# Uncharacterized protein (LOC100305508) in Glycine max

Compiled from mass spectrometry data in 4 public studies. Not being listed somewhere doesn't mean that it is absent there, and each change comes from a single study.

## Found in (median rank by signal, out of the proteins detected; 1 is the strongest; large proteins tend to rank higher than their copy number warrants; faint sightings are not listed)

alternative protein food [no. 1100 of 4300 (1 study)]
leaf [no. 1100 of 4500 (2 studies, 1100 to 1200)]
root [no. 2400 of 5500 (1 study)]